**Sorafenib versus its control analog SFN-C: culture supernatant proteins of Staphylococcus aureus NCTC 8325**

To separate effects of sorafenib from those of its chemical scaffold, S. aureus NCTC 8325 was treated for 75 min with 1.5 µM sorafenib or with the same concentration of SFN-C, a structurally related control compound. Proteins released into the filtered culture supernatant were then compared.

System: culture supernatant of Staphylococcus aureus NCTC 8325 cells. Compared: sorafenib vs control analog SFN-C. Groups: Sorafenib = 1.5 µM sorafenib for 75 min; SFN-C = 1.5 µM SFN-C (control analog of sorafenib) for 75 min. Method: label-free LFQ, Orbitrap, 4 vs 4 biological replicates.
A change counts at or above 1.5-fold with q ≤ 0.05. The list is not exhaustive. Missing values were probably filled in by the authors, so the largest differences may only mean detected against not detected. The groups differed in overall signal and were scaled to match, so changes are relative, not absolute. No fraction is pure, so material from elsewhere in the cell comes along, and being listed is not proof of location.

Of 801 proteins tested, 1 was higher and 1 lower in “Sorafenib” than in “SFN-C”.

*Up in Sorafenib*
Pesticidal crystal protein Cry22Aa Ig-like domain-containing protein (SAOUHSC_01005): 3.1-fold.

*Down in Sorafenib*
protein-serine/threonine phosphatase (SAOUHSC_01186): 12-fold.

Two proteins pass the test. The protein-serine/threonine phosphatase SAOUHSC_01186 is much lower with sorafenib, while an Ig-like domain protein (SAOUHSC_01005) is higher.